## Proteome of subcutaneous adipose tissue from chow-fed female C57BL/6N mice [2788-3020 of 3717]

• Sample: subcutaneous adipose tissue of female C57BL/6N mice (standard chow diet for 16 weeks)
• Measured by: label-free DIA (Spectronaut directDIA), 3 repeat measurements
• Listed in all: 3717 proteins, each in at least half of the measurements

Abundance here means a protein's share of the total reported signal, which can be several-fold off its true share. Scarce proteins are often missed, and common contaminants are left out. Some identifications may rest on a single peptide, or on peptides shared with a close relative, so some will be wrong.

Rank	Gene	Description	Amount (ppm)
2788	Lhpp	Phospholysine phosphohistidine inorganic pyrophosphate phosphatase	15
2789	Arf6	ADP-ribosylation factor 6	15
2790	Hspa13	Heat shock 70 kDa protein 13	15
2791	Tmem263	Transmembrane protein 263	15
2792	Prmt5	Protein arginine N-methyltransferase 5	15
2793	Nup214	Nuclear pore complex protein Nup214	15
2794	Fam114a2	Protein FAM114A2	15
2795	Mlf2	Myeloid leukemia factor 2	15
2796	Rcn1	Reticulocalbin-1	15
2797	Rae1	mRNA export factor	15
2798	Ebp	3-beta-hydroxysteroid-Delta(8),Delta(7)-isomerase	15
2799	Dph5	Diphthine methyl ester synthase	15
2800	P01786	Ig heavy chain V region MOPC 47A	15
2801	Osbp	Oxysterol-binding protein 1	15
2802	Stim1	Stromal interaction molecule 1	15
2803	Prcp	Lysosomal Pro-X carboxypeptidase	15
2804	Lgals2	Galectin-2	15
2805	Ociad1	OCIA domain-containing protein 1	15
2806	Prss56	Serine protease 56	15
2807	Ggct	Gamma-glutamylcyclotransferase	15
2808	Eif2s2	Eukaryotic translation initiation factor 2 subunit 2	15
2809	Thtpa	Thiamine-triphosphatase	15
2810	Arfgap1	ADP-ribosylation factor GTPase-activating protein 1	15
2811	Pnkp	Bifunctional polynucleotide phosphatase/kinase	15
2812	Pacsin3	Protein kinase C and casein kinase II substrate protein 3	15
2813	Brd4	Bromodomain-containing protein 4	15
2814	Ogt	UDP-N-acetylglucosamine--peptide N-acetylglucosaminyltransferase 110 kDa subunit	15
2815	Synpo2	Synaptopodin-2	15
2816	Zc3hav1	Zinc finger CCCH-type antiviral protein 1	15
2817	Gnpat	Dihydroxyacetone phosphate acyltransferase	15
2818	Nob1	RNA-binding protein NOB1	15
2819	Tom1l2	TOM1-like protein 2	15
2820	Golga2	Golgin subfamily A member 2	15
2821	Abat	4-aminobutyrate aminotransferase, mitochondrial	15
2822	Plcb1	1-phosphatidylinositol 4,5-bisphosphate phosphodiesterase beta-1	15
2823	Tsfm	Elongation factor Ts, mitochondrial	15
2824	Prep	Prolyl endopeptidase	15
2825	Nrdc	Nardilysin	15
2826	Vps18	Vacuolar protein sorting-associated protein 18 homolog	15
2827	Cisd1	CDGSH iron-sulfur domain-containing protein 1	15
2828	Trim21	E3 ubiquitin-protein ligase TRIM21	15
2829	Rps17	Small ribosomal subunit protein eS17	15
2830	Arhgef17	Rho guanine nucleotide exchange factor 17	15
2831	Agpat3	1-acyl-sn-glycerol-3-phosphate acyltransferase gamma	15
2832	Robo4	Roundabout homolog 4	15
2833	Vwa1	von Willebrand factor A domain-containing protein 1	15
2834	Mustn1	Musculoskeletal embryonic nuclear protein 1	15
2835	Hm13	Signal peptide peptidase	15
2836	Reps1	RalBP1-associated Eps domain-containing protein 1	15
2837	Pip4k2c	Phosphatidylinositol 5-phosphate 4-kinase type-2 gamma	15
2838	Acsf3	Malonate--CoA ligase ACSF3, mitochondrial	15
2839	Rpl23	Large ribosomal subunit protein uL14	15
2840	Vps11	Vacuolar protein sorting-associated protein 11 homolog	15
2841	Rpl37a	Large ribosomal subunit protein eL43	15
2842	Nudcd2	NudC domain-containing protein 2	15
2843	Ppfibp1	Liprin-beta-1	15
2844	Dynlrb1	Dynein light chain roadblock-type 1	15
2845	Ldb3	LIM domain-binding protein 3	15
2846	Cep170	Centrosomal protein of 170 kDa	15
2847	Commd9	COMM domain-containing protein 9	15
2848	Ier3ip1	Immediate early response 3-interacting protein 1	15
2849	Neu1	Sialidase-1	15
2850	Psmd12	26S proteasome non-ATPase regulatory subunit 12	14
2851	C5ar1	C5a anaphylatoxin chemotactic receptor 1	14
2852	Pithd1	PITH domain-containing protein 1	14
2853	Scfd1	Sec1 family domain-containing protein 1	14
2854	Rwdd4	RWD domain-containing protein 4	14
2855	Wdr41	WD repeat-containing protein 41	14
2856	Echdc2	Enoyl-CoA hydratase domain-containing protein 2, mitochondrial	14
2857	Get4	Golgi to ER traffic protein 4 homolog	14
2858	Gapvd1	GTPase-activating protein and VPS9 domain-containing protein 1	14
2859	Lss	Lanosterol synthase	14
2860	Mpdu1	Mannose-P-dolichol utilization defect 1 protein	14
2861	Frmd8	FERM domain-containing protein 8	14
2862	Camk1	Calcium/calmodulin-dependent protein kinase type 1	14
2863	Tns3	Tensin-3	14
2864	Arrb1	Beta-arrestin-1	14
2865	Fam234a	Protein FAM234A	14
2866	Hmgcs1	Hydroxymethylglutaryl-CoA synthase, cytoplasmic	14
2867	Cog5	Conserved oligomeric Golgi complex subunit 5	14
2868	Gnb4	Guanine nucleotide-binding protein subunit beta-4	14
2869	Fblim1	Filamin-binding LIM protein 1	14
2870	Kyat1	Kynurenine--oxoglutarate transaminase 1	14
2871	Maob	Amine oxidase [flavin-containing] B	14
2872	Rheb	GTP-binding protein Rheb	14
2873	St14	Suppressor of tumorigenicity 14 protein homolog	14
2874	Naprt	Nicotinate phosphoribosyltransferase	14
2875	Wdr26	WD repeat-containing protein 26	14
2876	Sowahc	Ankyrin repeat domain-containing protein SOWAHC	14
2877	Marcksl1	MARCKS-related protein	14
2878	Atg16l1	Autophagy-related protein 16-1	14
2879	Loxl1	Lysyl oxidase homolog 1	14
2880	Mthfr	Methylenetetrahydrofolate reductase (NADPH)	14
2881	Akap8	A-kinase anchor protein 8	14
2882	Myom3	Myomesin-3	14
2883	Thbs2	Thrombospondin-2	14
2884	Tbc1d4	TBC1 domain family member 4	14
2885	Spag9	C-Jun-amino-terminal kinase-interacting protein 4	14
2886	Rnf2	E3 ubiquitin-protein ligase RING2	14
2887	Zfand2b	AN1-type zinc finger protein 2B	14
2888	Arg2	Arginase-2, mitochondrial	14
2889	Ankrd17	Ankyrin repeat domain-containing protein 17	14
2890	Abce1	ATP-binding cassette sub-family E member 1	14
2891	Zbtb8os	Protein archease	14
2892	Micos10	MICOS complex subunit Mic10	14
2893	Uba2	SUMO-activating enzyme subunit 2	14
2894	Frmpd1	FERM and PDZ domain-containing protein 1	14
2895	Atp6v1c1	V-type proton ATPase subunit C 1	14
2896	Cpn1	Carboxypeptidase N catalytic chain	14
2897	Hint3	Adenosine 5'-monophosphoramidase HINT3	14
2898	Gclc	Glutamate--cysteine ligase catalytic subunit	14
2899	Khk	Ketohexokinase	14
2900	Apool	MICOS complex subunit Mic27	14
2901	Usp8	Ubiquitin carboxyl-terminal hydrolase 8	14
2902	Cdkn2aip	CDKN2A-interacting protein	14
2903	Ggps1	Geranylgeranyl pyrophosphate synthase	14
2904	Ssu72	RNA polymerase II subunit A C-terminal domain phosphatase SSU72	14
2905	Mrps28	Small ribosomal subunit protein bS1m	14
2906	Mthfs	5-formyltetrahydrofolate cyclo-ligase	14
2907	Ndufaf3	NADH dehydrogenase [ubiquinone] 1 alpha subcomplex assembly factor 3	14
2908	Tmed4	Transmembrane emp24 domain-containing protein 4	14
2909	Ripk1	Receptor-interacting serine/threonine-protein kinase 1	14
2910	Insr	Insulin receptor	14
2911	Ppig	Peptidyl-prolyl cis-trans isomerase G	14
2912	Ublcp1	Ubiquitin-like domain-containing CTD phosphatase 1	14
2913	Vwf	von Willebrand factor	14
2914	Spon2	Spondin-2	14
2915	Lrrn4cl	LRRN4 C-terminal-like protein	14
2916	Zhx2	Zinc fingers and homeoboxes protein 2	14
2917	Enpp4	Bis(5'-adenosyl)-triphosphatase enpp4	14
2918	Zc3h14	Zinc finger CCCH domain-containing protein 14	14
2919	Creld2	Protein disulfide isomerase Creld2	14
2920	Proc	Vitamin K-dependent protein C	14
2921	Iqgap2	Ras GTPase-activating-like protein IQGAP2	14
2922	Mrpl12	Large ribosomal subunit protein bL12m	14
2923	Fbxo6	F-box only protein 6	14
2924	Ergic1	Endoplasmic reticulum-Golgi intermediate compartment protein 1	14
2925	Prpf4	U4/U6 small nuclear ribonucleoprotein Prp4	14
2926	Otc	Ornithine transcarbamylase, mitochondrial	13
2927	Tst	Thiosulfate sulfurtransferase	13
2928	Ndufb9	NADH dehydrogenase [ubiquinone] 1 beta subcomplex subunit 9	13
2929	Alg5	Dolichyl-phosphate beta-glucosyltransferase	13
2930	C8a	Complement component C8 alpha chain	13
2931	Ca13	Carbonic anhydrase 13	13
2932	Evl	Ena/VASP-like protein	13
2933	Gfm1	Elongation factor G, mitochondrial	13
2934	Glrx5	Glutaredoxin-related protein 5, mitochondrial	13
2935	Lbr	Delta(14)-sterol reductase LBR	13
2936	Triobp	TRIO and F-actin-binding protein	13
2937	Stxbp2	Syntaxin-binding protein 2	13
2938	Poldip3	Polymerase delta-interacting protein 3	13
2939	Mark2	Serine/threonine-protein kinase MARK2	13
2940	Hoga1	4-hydroxy-2-oxoglutarate aldolase, mitochondrial	13
2941	Cert1	Ceramide transfer protein	13
2942	Tnnt3	Troponin T, fast skeletal muscle	13
2943	Ppp1r8	Nuclear inhibitor of protein phosphatase 1	13
2944	Eng	Endoglin	13
2945	Dnajc2	DnaJ homolog subfamily C member 2	13
2946	Pds5b	Sister chromatid cohesion protein PDS5 homolog B	13
2947	Acox3	Peroxisomal acyl-coenzyme A oxidase 3	13
2948	Cuedc1	CUE domain-containing protein 1	13
2949	Dysf	Dysferlin	13
2950	Pip4p1	Type 1 phosphatidylinositol 4,5-bisphosphate 4-phosphatase	13
2951	Slc44a1	Choline transporter-like protein 1	13
2952	Gnpda1	Glucosamine-6-phosphate deaminase 1	13
2953	Phyhd1	Phytanoyl-CoA dioxygenase domain-containing protein 1	13
2954	Arfip1	Arfaptin-1	13
2955	Oxsm	3-oxoacyl-[acyl-carrier-protein] synthase, mitochondrial	13
2956	Luzp1	Leucine zipper protein 1	13
2957	Atl2	Atlastin-2	13
2958	Eepd1	Endonuclease/exonuclease/phosphatase family domain-containing protein 1	13
2959	Phf11	PHD finger protein 11	13
2960	Ank3	Ankyrin-3	13
2961	Ccdc102a	Coiled-coil domain-containing protein 102A	13
2962	Bche	Cholinesterase	13
2963	Rflnb	Refilin-B	13
2964	Tmem120a	Transmembrane protein 120A	13
2965	Nosip	Nitric oxide synthase-interacting protein	13
2966	Gfm2	Ribosome-releasing factor 2, mitochondrial	13
2967	Rbsn	Rabenosyn-5	13
2968	Ankfy1	Rabankyrin-5	13
2969	Usp9x	Ubiquitin carboxyl-terminal hydrolase 9X	13
2970	Mbl1	Mannose-binding protein A	13
2971	Mmaa	Methylmalonic aciduria type A homolog, mitochondrial	13
2972	Spag7	Sperm-associated antigen 7	13
2973	Rcn2	Reticulocalbin-2	13
2974	Ppp2r2c	Serine/threonine-protein phosphatase 2A 55 kDa regulatory subunit B gamma isoform	13
2975	Mtch1	Mitochondrial carrier homolog 1	13
2976	Pdcd5	Programmed cell death protein 5	13
2977	Fmnl1	Formin-like protein 1	13
2978	Cd74	H-2 class II histocompatibility antigen gamma chain	13
2979	Nup35	Nucleoporin NUP35	13
2980	Aspscr1	Tether containing UBX domain for GLUT4	13
2981	C9	Complement component C9	13
2982	Tprg1l	Tumor protein p63-regulated gene 1-like protein	13
2983	Mavs	Mitochondrial antiviral-signaling protein	13
2984	Asph	Aspartyl/asparaginyl beta-hydroxylase	13
2985	Srp9	Signal recognition particle 9 kDa protein	13
2986	Slfn5	Schlafen family member 5	13
2987	P4ha2	Prolyl 4-hydroxylase subunit alpha-2	13
2988	Basp1	Brain acid soluble protein 1	13
2989	Snca	Alpha-synuclein	13
2990	Eif3m	Eukaryotic translation initiation factor 3 subunit M	13
2991	Sgpl1	Sphingosine-1-phosphate lyase 1	13
2992	Yif1b	Protein YIF1B	13
2993	Fads3	Fatty acid desaturase 3	13
2994	Rpe	Ribulose-phosphate 3-epimerase	13
2995	Plvap	Plasmalemma vesicle-associated protein	13
2996	Cox17	Cytochrome c oxidase copper chaperone	13
2997	Zc3hc1	Zinc finger C3HC-type protein 1	13
2998	Uba7	Ubiquitin-like modifier-activating enzyme 7	13
2999	Ptprd	Receptor-type tyrosine-protein phosphatase delta	13
3000	Acbd6	Acyl-CoA-binding domain-containing protein 6	13
3001	Epb41	Protein 4.1	13
3002	Ppp2r2d	Serine/threonine-protein phosphatase 2A 55 kDa regulatory subunit B delta isoform	13
3003	Ktn1	Kinectin	13
3004	Eml1	Echinoderm microtubule-associated protein-like 1	13
3005	Hddc2	5'-deoxynucleotidase HDDC2	13
3006	Decr2	Peroxisomal 2,4-dienoyl-CoA reductase [(3E)-enoyl-CoA-producing]	13
3007	Lmod1	Leiomodin-1	13
3008	Tmem192	Transmembrane protein 192	13
3009	Srp68	Signal recognition particle subunit SRP68	13
3010	Osbpl11	Oxysterol-binding protein-related protein 11	13
3011	S100a16	Protein S100-A16	13
3012	Tmem33	Transmembrane protein 33	13
3013	Rnf14	E3 ubiquitin-protein ligase RNF14	13
3014	Gipc1	PDZ domain-containing protein GIPC1	12
3015	Tnc	Tenascin	12
3016	C1s2	Complement C1s-1 subcomponent	12
3017	Zc3h18	Zinc finger CCCH domain-containing protein 18	12
3018	Tmlhe	Trimethyllysine dioxygenase, mitochondrial	12
3019	Pi16	Peptidase inhibitor 16	12
3020	H3c1	Histone H3.1	12